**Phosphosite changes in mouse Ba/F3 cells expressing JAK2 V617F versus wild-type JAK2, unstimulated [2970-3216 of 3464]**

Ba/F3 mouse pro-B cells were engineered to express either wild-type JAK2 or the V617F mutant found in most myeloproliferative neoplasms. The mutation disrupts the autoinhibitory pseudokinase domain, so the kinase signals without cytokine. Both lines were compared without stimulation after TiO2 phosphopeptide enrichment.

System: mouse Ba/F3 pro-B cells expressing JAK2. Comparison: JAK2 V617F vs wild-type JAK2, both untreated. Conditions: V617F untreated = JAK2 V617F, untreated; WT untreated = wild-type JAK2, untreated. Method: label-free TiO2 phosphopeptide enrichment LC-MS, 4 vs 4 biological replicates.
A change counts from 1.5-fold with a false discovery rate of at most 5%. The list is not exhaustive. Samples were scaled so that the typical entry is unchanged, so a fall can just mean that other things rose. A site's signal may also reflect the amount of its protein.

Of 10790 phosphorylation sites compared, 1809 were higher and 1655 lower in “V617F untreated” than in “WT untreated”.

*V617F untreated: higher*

| gene name | residue | accession | fold | replicates agreeing | q |
| --- | --- | --- | --- | --- | --- |
| Snx19 | S710 | Q6P4T1 | 1.7× | 3/3 | 0.04 |
| Tardbp | S292 | Q921F2 | 1.7× | 4/4 | 0.02 |
| Rps6kc1 | S493 | Q8BLK9 | 1.7× | 4/4 | 0.02 |
| Nop53 | S174 and/or T177 | Q8BK35 | 1.7× | 4/4 | 0.02 |
| Setd5 | S852 and/or T855 | Q5XJV7 | 1.7× | 4/4 | 0.02 |
| Paxbp1 | S16 | P58501 | 1.7× | 4/4 | 0.02 |
| Heca | S265 | Q3V1N5 | 1.7× | 4/4 | 0.02 |
| Eif3c | S9 | Q8R1B4 | 1.7× | 4/4 | 0.03 |
| Mybl2 | S238 and/or S239 | P48972 | 1.7× | 4/4 | 0.03 |
| Aff4 | T669 | Q9ESC8 | 1.7× | 4/4 | 0.01 |
| Spout1 | S378 | Q3UHX9 | 1.7× | 4/4 | 0.03 |
| Ppp1r35 | S46 | Q9D8C8 | 1.7× | 3/3 | 0.02 |
| Bltp1 | S1432 and/or S1436 | A2AAE1 | 1.7× | 4/4 | 0.01 |
| Rbm15 | S674 | Q0VBL3 | 1.7× | 3/3 | 0.05 |
| Bysl | S169 | O54825 | 1.7× | 4/4 | 0.02 |
| Ncf2 | S332 | O70145 | 1.7× | 4/4 | 0.05 |
| Npm1 | T217 | Q61937 | 1.7× | 4/4 | 0.03 |
| Atxn2 | S828 | O70305 | 1.7× | 3/3 | 0.007 |
| Sgo1 | S120 | Q9CXH7 | 1.7× | 4/4 | 0.02 |
| Mki67 | S523 | E9PVX6 | 1.7× | 4/4 | 0.001 |
| Dock10 | S1298 | Q8BZN6 | 1.7× | 4/4 | 0.01 |
| Med13 | T329 | Q5SWW4 | 1.7× | 4/4 | 0.03 |
| Mon1a | S31 | Q6PDG8 | 1.7× | 4/4 | 0.02 |
| Casp7 | S16 | P97864 | 1.7× | 4/4 | 0.02 |
| Scaf1 | S695 | Q5U4C3 | 1.7× | 4/4 | 0.009 |
| Nop2 | S767 | Q922K7 | 1.7× | 4/4 | 0.03 |
| Smarcc2 | S347 | Q6PDG5 | 1.7× | 4/4 | 0.006 |
| Aimp2 | S36 | Q8R010 | 1.7× | 4/4 | 0.006 |
| Taok3 | S359 | Q8BYC6 | 1.7× | 4/4 | 0.04 |
| Phf2 | T479 | Q9WTU0 | 1.7× | 4/4 | 0.01 |
| Topors | T492 | Q80Z37 | 1.7× | 4/4 | 0.01 |
| Topors | S500 | Q80Z37 | 1.7× | 4/4 | 0.01 |
| Topors | S499 | Q80Z37 | 1.7× | 4/4 | 0.01 |
| Usp4 | S680 | P35123 | 1.7× | 4/4 | 0.006 |
| Arhgap25 | S403 | Q8BYW1 | 1.7× | 3/3 | 0.01 |
| Hltf | T366 | Q6PCN7 | 1.7× | 4/4 | 0.03 |
| Srsf2 | S185 | Q62093 | 1.7× | 2/2 | 0.04 |
| Map7d1 | S544 | A2AJI0 | 1.7× | 4/4 | 0.03 |
| Abi2 | S221 | P62484 | 1.7× | 4/4 | 0.03 |
| Ranbp2 | S2729 | Q9ERU9 | 1.7× | 4/4 | 0.008 |
| Rhbdf2 | S360 | Q80WQ6 | 1.7× | 4/4 | 0.007 |
| Eif5b | S139 | Q05D44 | 1.7× | 4/4 | 0.01 |
| Cspp1 | S869 | B2RX88 | 1.7× | 4/4 | 0.02 |
| Gga2 | S414 and/or S418 | Q6P5E6 | 1.7× | 4/4 | 0.03 |
| Lima1 | S467 | Q9ERG0 | 1.7× | 4/4 | 0.02 |
| Stk17b | T21 | Q8BG48 | 1.7× | 4/4 | 0.03 |
| Togaram2 | Y19 | Q3TYG6 | 1.7× | 4/4 | 0.005 |
| Eif3b | S75 | Q8JZQ9 | 1.7× | 4/4 | 0.004 |
| Espl1 | S1509 | P60330 | 1.7× | 4/4 | 0.03 |
| Snx2 | T104 | Q9CWK8 | 1.7× | 4/4 | 0.004 |
| Ddx21 | S118 | Q9JIK5 | 1.7× | 4/4 | 0.005 |
| Fcho2 | S495 | Q3UQN2 | 1.7× | 4/4 | 0.02 |
| Asap1 | S854 | Q9QWY8 | 1.7× | 4/4 | 0.004 |
| Cherp | S831 | Q8CGZ0 | 1.7× | 3/3 | 0.02 |
| Mier1 | S482 | Q5UAK0 | 1.7× | 4/4 | 0.03 |
| Cebpb | S184 | P28033 | 1.7× | 4/4 | 0.04 |
| Rrp1b | S405 | Q91YK2 | 1.7× | 4/4 | 0.02 |
| Nop56 | S543 | Q9D6Z1 | 1.7× | 4/4 | 0.003 |
| Pdcd11 | S1470 | Q6NS46 | 1.7× | 4/4 | 0.005 |
| Samhd1 | T56 | Q60710 | 1.7× | 4/4 | 0.02 |
| Eml4 | S144 | Q3UMY5 | 1.7× | 4/4 | 0.01 |
| Plekhg3 | S1136 | Q4VAC9 | 1.7× | 4/4 | 0.01 |
| Ikbkb | S672 | O88351 | 1.7× | 4/4 | 0.03 |
| Plpp6 | S24 | Q9D4F2 | 1.7× | 4/4 | 0.03 |
| Nup188 | S1727 | Q6ZQH8 | 1.6× | 4/4 | 0.05 |
| Fcho2 | S487 | Q3UQN2 | 1.6× | 4/4 | 0.008 |
| Yju2 | S309 and/or S312 | Q9D6J3 | 1.6× | 4/4 | 0.04 |
| Tab3 | S389 | Q571K4 | 1.6× | 4/4 | 0.007 |
| Mki67 | S2780 | E9PVX6 | 1.6× | 4/4 | 0.04 |
| Kpna2 | S62 | P52293 | 1.6× | 4/4 | 0.04 |
| Foxk1 | S454 | P42128 | 1.6× | 3/3 | 0.03 |
| Knop1 | S312 | Q9Z2Q2 | 1.6× | 4/4 | 0.01 |
| Tesk1 | S439 and/or S443 | O70146 | 1.6× | 3/3 | 0.04 |
| Micall2 | T831 | Q3TN34 | 1.6× | 4/4 | 0.02 |
| Ddx41 | S23 | Q91VN6 | 1.6× | 3/3 | 0.03 |
| Bin2 | S430 | D3Z6Q9 | 1.6× | 4/4 | 0.02 |
| Slc16a6 | S325 | B1AT66 | 1.6× | 4/4 | 0.04 |
| Nusap1 | S153 | Q9ERH4 | 1.6× | 4/4 | 0.01 |
| Arhgap25 | S509 | Q8BYW1 | 1.6× | 2/2 | 0.03 |
| Xpo6 | T204 | Q924Z6 | 1.6× | 4/4 | 0.01 |
| Sos1 | S1078 | Q62245 | 1.6× | 2/2 | 0.02 |
| Psmd4 | T250 | O35226 | 1.6× | 4/4 | 0.02 |
| Ctps1 | S575 | P70698 | 1.6× | 4/4 | 0.01 |
| Nsdhl | S95 | Q9R1J0 | 1.6× | 3/3 | 0.02 |
| Hdgfl2 | S659 | Q3UMU9 | 1.6× | 4/4 | 0.01 |
| Mier1 | S487 | Q5UAK0 | 1.6× | 4/4 | 0.04 |
| Trerf1 | T773 | Q8BXJ2 | 1.6× | 4/4 | 0.01 |
| Trerf1 | S764 | Q8BXJ2 | 1.6× | 4/4 | 0.009 |
| Zfpm1 | S662 | O35615 | 1.6× | 4/4 | 0.05 |
| Pcm1 | S774 | Q9R0L6 | 1.6× | 4/4 | 0.01 |
| Mapk1 | T183 and/or Y185 | P63085 | 1.6× | 4/4 | 0.02 |
| Ripor1 | S875 | Q68FE6 | 1.6× | 4/4 | 0.02 |
| Cad | S1407 | B2RQC6 | 1.6× | 4/4 | 0.01 |
| Ccdc88b | S446 | Q4QRL3 | 1.6× | 4/4 | 0.03 |
| Ep400 | T922 | Q8CHI8 | 1.6× | 4/4 | 0.02 |
| H3-3a | S29 | P84244 | 1.6× | 4/4 | 0.006 |
| Irf2bpl | S636 | Q8K3X4 | 1.6× | 4/4 | 0.008 |
| Plekhm1 | S436 | Q7TSI1 | 1.6× | 4/4 | 0.003 |
| Lrch4 | S275 | Q921G6 | 1.6× | 4/4 | 0.01 |
| Lrch4 | S279 | Q921G6 | 1.6× | 4/4 | 0.01 |
| Pla2g4a | S434 | P47713 | 1.6× | 4/4 | 0.02 |
| Supt3 | T275 | B0QZW4 | 1.6× | 4/4 | 0.01 |
| Resf1 | S1518 | Q5DTW7 | 1.6× | 3/3 | 0.04 |
| Slc20a1 | S273 | Q61609 | 1.6× | 4/4 | 0.005 |
| Eif5b | S137 | Q05D44 | 1.6× | 4/4 | 0.02 |
| Spast | S266 | Q9QYY8 | 1.6× | 4/4 | 0.02 |
| Rbm17 | S169 | Q8JZX4 | 1.6× | 4/4 | 0.03 |
| Prdm2 | S906 | A2A7B5 | 1.6× | 4/4 | 0.04 |
| Ei24 | S330 | Q61070 | 1.6× | 4/4 | 0.02 |
| Bin2 | S439 | D3Z6Q9 | 1.6× | 4/4 | 0.007 |
| Dtx3l | S4 | Q3UIR3 | 1.6× | 4/4 | 0.03 |
| Itpr2 | S1160 | Q9Z329 | 1.6× | 4/4 | 0.03 |
| Dnajc6 | S595 | Q80TZ3 | 1.6× | 4/4 | 0.01 |
| Ripor1 | S326 | Q68FE6 | 1.6× | 4/4 | 0.05 |
| Csde1 | S123 | Q91W50 | 1.6× | 4/4 | 0.03 |
| Xrn2 | S470 | Q9DBR1 | 1.6× | 4/4 | 0.02 |
| Srsf2 | S206 | Q62093 | 1.6× | 4/4 | 0.004 |
| Vdac1 | S117 | Q60932 | 1.6× | 4/4 | 0.04 |
| Ap3d1 | S784 | O54774 | 1.6× | 4/4 | 0.003 |
| Mki67 | S503 | E9PVX6 | 1.6× | 4/4 | 0.02 |
| Suds3 | S236 | Q8BR65 | 1.6× | 4/4 | 0.01 |
| Rrp9 | S51 | Q91WM3 | 1.6× | 4/4 | 0.02 |
| Arhgap10 | S591 | Q6Y5D8 | 1.6× | 4/4 | 0.005 |

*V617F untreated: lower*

| gene name | residue | accession | fold | replicates agreeing | q |
| --- | --- | --- | --- | --- | --- |
| Vcpip1 | S767 | Q8CDG3 | 1.7× | 3/3 | 0.04 |
| Reps1 | S170 | O54916 | 1.7× | 4/4 | 0.005 |
| Sec23ip | S735 | Q6NZC7 | 1.7× | 3/3 | 0.02 |
| Esyt2 | S662 | Q3TZZ7 | 1.7× | 4/4 | 0.03 |
| Larp1 | T503 | Q6ZQ58 | 1.7× | 4/4 | 0.005 |
| Sfmbt2 | S854 | Q5DTW2 | 1.7× | 4/4 | 0.01 |
| Med26 | S232 | Q7TN02 | 1.7× | 4/4 | 0.004 |
| Morc2a | S614 | Q69ZX6 | 1.7× | 4/4 | 0.007 |
| Zc3h13 | S242 | E9Q784 | 1.7× | 4/4 | 0.03 |
| Nbeal1 | S132 | F7BJ98 | 1.7× | 4/4 | 0.03 |
| Tnrc18 | S1053 and/or S1062 | Q80WC3 | 1.7× | 4/4 | 0.01 |
| Ncoa6 | S1552 | Q9JL19 | 1.7× | 4/4 | 0.03 |
| Ncor2 | S1309 | Q9WU42 | 1.7× | 4/4 | 0.03 |
| Emsy | S173 | Q8BMB0 | 1.7× | 4/4 | 0.02 |
| Parg | S286 | O88622 | 1.7× | 4/4 | 0.02 |
| Trpv2 | S15 | Q9WTR1 | 1.7× | 3/3 | 0.03 |
| Spns3 | S510 | Q9D232 | 1.7× | 4/4 | 0.04 |
| Trpm7 | S1858 | Q923J1 | 1.7× | 4/4 | 0.05 |
| Bclaf1 | S494 | Q8K019 | 1.7× | 4/4 | 0.005 |
| Hmga1 | S9 | P17095 | 1.7× | 4/4 | 0.006 |
| Pml | S515 | Q60953 | 1.7× | 4/4 | 0.02 |
| Spn | S312 | P15702 | 1.7× | 2/2 | 0.04 |
| Gmip | S439 | Q6PGG2 | 1.7× | 3/3 | 0.02 |
| Fip1l1 | S541 | Q9D824 | 1.7× | 3/3 | 0.03 |
| Senp7 | S25 | Q8BUH8 | 1.7× | 4/4 | 0.02 |
| Tmpo | T159 | Q61033 | 1.7× | 4/4 | 0.003 |
| Srsf7 | S212 | Q8BL97 | 1.7× | 4/4 | 0.001 |
| Rsl1d1 | T360 | Q8BVY0 | 1.7× | 4/4 | 0.005 |
| Top2a | S1439 | Q01320 | 1.7× | 4/4 | 0.008 |
| Eif4enif1 | S563 | Q9EST3 | 1.7× | 4/4 | 0.004 |
| Lrrfip2 | S111 | Q91WK0 | 1.7× | 4/4 | 0.04 |
| Phrf1 | S1041 | A6H619 | 1.7× | 4/4 | 0.02 |
| Eif4g2 | T507 | Q62448 | 1.7× | 4/4 | 0.03 |
| Msl1 | S66 | Q6PDM1 | 1.7× | 4/4 | 0.03 |
| Birc6 | S580 | O88738 | 1.7× | 4/4 | 0.05 |
| Rps2 | S264 | P25444 | 1.7× | 4/4 | 0.008 |
| Tax1bp1 | S693 | Q3UKC1 | 1.7× | 2/2 | 0.02 |
| Crtc3 | S62 | Q91X84 | 1.7× | 4/4 | 0.02 |
| Esf1 | S156 | Q3V1V3 | 1.7× | 3/3 | 0.03 |
| Fam117a | S29 | Q7TNF9 | 1.7× | 4/4 | 0.006 |
| Iws1 | S309 | Q8C1D8 | 1.7× | 4/4 | 0.05 |
| Srsf7 | S210 | Q8BL97 | 1.7× | 4/4 | 0.001 |
| Pum2 | S136 | Q80U58 | 1.7× | 3/3 | 0.04 |
| Tmpo | S158 | Q61033 | 1.7× | 4/4 | 0.009 |
| Slc16a1 | S210 | P53986 | 1.7× | 4/4 | 0.01 |
| Ssb | S92 | P32067 | 1.7× | 4/4 | 0.04 |
| Lrch3 | S625 | Q8BVU0 | 1.7× | 3/3 | 0.02 |
| Srrm2 | S1849 | Q8BTI8 | 1.7× | 4/4 | 0.01 |
| Gch1 | S24 | Q05915 | 1.7× | 4/4 | 0.02 |
| Rbm39 | S100 | Q8VH51 | 1.7× | 4/4 | 0.03 |
| Lsm14a | S192 | Q8K2F8 | 1.7× | 4/4 | 0.002 |
| Sec16a | S1371 | E9QAT4 | 1.7× | 2/2 | 0.04 |
| Nemf | S737 | Q8CCP0 | 1.7× | 4/4 | 0.02 |
| Phf10 | S17 | Q9D8M7 | 1.7× | 4/4 | 0.007 |
| Znf609 | S491 | Q8BZ47 | 1.7× | 4/4 | 0.02 |
| Irf3 | S131 | P70671 | 1.7× | 4/4 | 0.05 |
| G3bp1 | S231 | P97855 | 1.7× | 4/4 | 0.01 |
| Polr3e | S161 | Q9CZT4 | 1.7× | 4/4 | 0.01 |
| Atn1 | T638 and/or S646 | O35126 | 1.7× | 4/4 | 0.03 |
| Pak2 | S2 | Q8CIN4 | 1.7× | 4/4 | 0.003 |
| Map3k20 | S691 | Q9ESL4 | 1.7× | 3/3 | 0.05 |
| Prrc2a | S378 | Q7TSC1 | 1.7× | 4/4 | 0.003 |
| Rai1 | S1116 | Q61818 | 1.7× | 4/4 | 0.03 |
| Ppp1r10 | S313 | Q80W00 | 1.7× | 4/4 | 0.02 |
| Pds5b | S1381 | Q4VA53 | 1.7× | 4/4 | 0.01 |
| Rbmxl1 | S205 | Q91VM5 | 1.7× | 4/4 | 0.02 |
| Ambra1 | S1206 | A2AH22 | 1.7× | 4/4 | 0.03 |
| Myh14 | S1389 and/or T1390 | Q6URW6 | 1.7× | 4/4 | 0.03 |
| Gnl3 | S505 | Q8CI11 | 1.7× | 4/4 | 0.02 |
| Arid4a | S867 | F8VPQ2 | 1.7× | 4/4 | 0.02 |
| Rgs14 | S199 | P97492 | 1.6× | 4/4 | 0.01 |
| Dyrk1a | Y321 | Q61214 | 1.6× | 4/4 | 0.004 |
| Srrm2 | S1846 | Q8BTI8 | 1.6× | 4/4 | 0.01 |
| Camsap1 | S553 | A2AHC3 | 1.6× | 4/4 | 0.03 |
| Ksr1 | S320 | Q61097 | 1.6× | 4/4 | 0.02 |
| Leng8 | S352 | Q8CBY3 | 1.6× | 3/3 | 0.01 |
| Ssh2 | S466 | Q5SW75 | 1.6× | 4/4 | 0.04 |
| Thoc1 | S560 | Q8R3N6 | 1.6× | 2/2 | 0.05 |
| Srrm2 | S1400 | Q8BTI8 | 1.6× | 4/4 | 0.02 |
| Caap1 | S307 | Q8VDY9 | 1.6× | 4/4 | 0.03 |
| Wdcp | S535 | Q6NV72 | 1.6× | 4/4 | 0.02 |
| Slx4 | S447 | Q6P1D7 | 1.6× | 2/2 | 0.03 |
| Lat | S41 and/or S44 | O54957 | 1.6× | 4/4 | 0.01 |
| Srrm2 | S886 | Q8BTI8 | 1.6× | 4/4 | 0.006 |
| Topors | S568 | Q80Z37 | 1.6× | 4/4 | 0.03 |
| Vcpip1 | S746 | Q8CDG3 | 1.6× | 4/4 | 0.03 |
| Ifnar2 | S403 | O35664 | 1.6× | 4/4 | 0.01 |
| Rps6ka3 | S715 | P18654 | 1.6× | 4/4 | 0.03 |
| Edc4 | S745 | Q3UJB9 | 1.6× | 2/2 | 0.04 |
| Runx1 | T14 | Q03347 | 1.6× | 4/4 | 0.03 |
| Ripor2 | S46 | Q80U16 | 1.6× | 4/4 | 0.004 |
| Plekha5 | T1033 | E9Q6H8 | 1.6× | 3/3 | 0.03 |
| Chd1 | S1678 | P40201 | 1.6× | 4/4 | 0.03 |
| Prr14l | S63 | E9Q7C4 | 1.6× | 4/4 | 0.04 |
| Agfg1 | T177 | Q8K2K6 | 1.6× | 4/4 | 0.003 |
| Mcm3 | S708 | P25206 | 1.6× | 4/4 | 0.03 |
| Samsn1 | S23 | P57725 | 1.6× | 4/4 | 0.01 |
| Rfc1 | S363 | P35601 | 1.6× | 2/2 | 0.02 |
| Zfp36l1 | S54 | P23950 | 1.6× | 4/4 | 0.02 |
| Clasp2 | S319 | Q8BRT1 | 1.6× | 4/4 | 0.02 |
| Phf14 | S828 | Q9D4H9 | 1.6× | 4/4 | 0.01 |
| Bclaf3 | S205 | A2AG58 | 1.6× | 3/3 | 0.01 |
| Ctdp1 | S730 | Q7TSG2 | 1.6× | 4/4 | 0.02 |
| Riox1 | S134 | Q9JJF3 | 1.6× | 4/4 | 0.03 |
| Anp32b | T265 | Q9EST5 | 1.6× | 4/4 | 0.02 |
| E2f8 | S20 | Q58FA4 | 1.6× | 4/4 | 0.04 |
| Tut7 | S705 | Q5BLK4 | 1.6× | 3/3 | 0.04 |
| Hsf1 | S307 | P38532 | 1.6× | 4/4 | 0.02 |
| Wdhd1 | S400 | P59328 | 1.6× | 4/4 | 0.03 |
| Acin1 | S898 | Q9JIX8 | 1.6× | 4/4 | 0.005 |
| Srsf1 | S199 | Q6PDM2 | 1.6× | 4/4 | 0.03 |
| Zeb2 | S778 | Q9R0G7 | 1.6× | 3/3 | 0.03 |
| Cotl1 | S141 | Q9CQI6 | 1.6× | 4/4 | 0.03 |
| Arhgap9 | S197 | Q8QZW8 | 1.6× | 2/2 | 0.05 |
| Reps1 | S162 and/or S166 | O54916 | 1.6× | 4/4 | 0.03 |
| Csf2rb | S790 | P26955 | 1.6× | 4/4 | 0.03 |
| Rbmxl1 | S88 | Q91VM5 | 1.6× | 4/4 | 0.02 |
| Tsc22d4 | S62 | Q9EQN3 | 1.6× | 3/3 | 0.02 |
| Hip1r | Y126 and/or Y133 and/or T134 | Q9JKY5 | 1.6× | 3/3 | 0.02 |
| Zc3h13 | S1499 | E9Q784 | 1.6× | 4/4 | 0.03 |
| Tle4 | S208 | Q62441 | 1.6× | 4/4 | 0.005 |
| Dnmbp | S480 | Q6TXD4 | 1.6× | 4/4 | 0.05 |
| Nkd2 | S353 | Q8VE28 | 1.6× | 2/2 | 0.04 |
| Srrm2 | S454 | Q8BTI8 | 1.6× | 4/4 | 0.007 |